## Pelo Protein pelota homolog, Rattus norvegicus

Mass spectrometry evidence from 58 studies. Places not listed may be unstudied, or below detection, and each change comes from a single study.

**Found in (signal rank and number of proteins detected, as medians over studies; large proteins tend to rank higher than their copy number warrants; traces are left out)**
- spermatids	no. 1000 of 4200 (1 study)
- PC12 cells	no. 830 of 2900 (2 studies, 700 to 950)
- primitive heart tube	no. 1600 of 7100 (1 study)
- INS-1 cells	no. 1300 of 5000 (1 study)
- spermatocytes	no. 1400 of 4300 (1 study)
- cultured neuronal cells	no. 1800 of 6300 (1 study)
- heart primordium	no. 2000 of 7200 (1 study)
- INS-1E cells	no. 2600 of 10000 (1 study)
- testis	no. 1400 of 2900 (3 studies, 1200 to 1600)
- lateral septum	no. 1700 of 3800 (1 study)
- left atrium	no. 2200 of 5600 (1 study)
- right ventricle	no. 2200 of 5300 (1 study)
- cardiac fibroblasts	no. 1600 of 2800 (1 study)
- right atrium	no. 2400 of 5700 (1 study)
- left ventricle	no. 2300 of 5400 (1 study)
- heart left ventricle	no. 1800 of 3400 (3 studies, 1400 to 2600)
- lung	no. 2800 of 7600 (2 studies, 2400 to 3200)
- INS-1 832/13 cells	no. 1900 of 3200 (1 study)
- hippocampus	no. 2700 of 6800 (4 studies, 2500 to 4500)
- brain	no. 1900 of 3200 (3 studies, 1800 to 4300)
- trigeminal ganglion	no. 2300 of 4800 (1 study)
- kidney tubules	no. 2600 of 5900 (1 study)
- oligodendrocyte precursor cells	no. 2100 of 3400 (1 study)
- heart	no. 2400 of 4500 (6 studies, 1500 to 3000)
- cardiomyocytes	no. 2500 of 4700 (2 studies, 2200 to 2800)
- thymus	no. 2300 of 3800 (1 study)
- neurointermediate lobe of pituitary	no. 3200 of 7400 (2 studies, 2300 to 4200)
- submandibular gland	no. 2600 of 4700 (1 study)
- liver	no. 2500 of 4100 (4 studies, 1600 to 4300)
- bone marrow mesenchymal stromal cells	no. 3400 of 7300 (1 study)
- NR8383 cells	no. 3100 of 6000 (1 study)
- astrocytes	no. 2400 of 3700 (1 study)
- nucleus accumbens	no. 3100 of 5900 (2 studies, 3000 to 3300)
- glomerulus	no. 3300 of 6200 (1 study)
- prostate	no. 2700 of 3900 (1 study)
- cerebellar white matter	no. 3100 of 4900 (1 study)
- cortical neurons	no. 3100 of 4700 (1 study)
- frontal cortex	no. 3500 of 5800 (2 studies, 3000 to 4000)
- spinal cord	no. 3600 of 6200 (3 studies, 2000 to 3900)
- kidney	no. 4100 of 7300 (3 studies, 2900 to 4500)

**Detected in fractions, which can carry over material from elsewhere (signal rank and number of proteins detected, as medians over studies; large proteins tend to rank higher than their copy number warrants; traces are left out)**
- INS-1E cells, cytoplasm	no. 1800 of 6800 (1 study)
- INS-1E cells, membranes	no. 2700 of 9300 (1 study)

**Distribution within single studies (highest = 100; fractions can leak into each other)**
- testis 100, kidney 38, lung 32, skeletal muscle 26
- fractions of INS-1E cells: cytoplasm 100, whole 56, membranes 49, nucleus 13

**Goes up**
- angiotumoroids of primary rat breast tumor cells co-cultured with adipose-derived microvascular fragments in low-attachment culture vs spheroids of rat adipose-derived microvascular fragments grown in low-attachment culture | angiotumoroid (tumor cells plus microvascular fragments) vs microvascular fragment spheroid | 1.5-fold (n=4)
- membrane-enriched fraction of rat L6 myoblast cell line differentiated into myotubes | 3 days of differentiation vs undifferentiated myoblasts | 1.4-fold (n=3)
- membrane-enriched fraction of rat L6 myoblast cell line differentiated into myotubes | 7-day myotubes vs undifferentiated myoblasts | 1.6-fold (n=3)
- liver microsomal fraction of adult male Wistar rats | morphine (10 mg/kg daily, 10 days) vs saline control | 2-fold (n=3)

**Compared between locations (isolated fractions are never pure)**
- Rattus norvegicus | cardiac fibroblasts vs cardiomyocytes | 1.8-fold higher (n=3)
- Rattus norvegicus INS-1E cells | nucleus vs total lysate | 4.6-fold lower (n=3)
- Rattus norvegicus | testis vs liver, both fresh frozen | 4-fold higher (n=4)
- Rattus norvegicus | testis vs kidney | 2.7-fold higher (n=4)

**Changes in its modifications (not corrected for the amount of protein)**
- S55 phosphorylation (Q5XIP1): differentiated rat L6 myotubes | hyperosmotic stress vs untreated | 2.4-fold higher (n=3)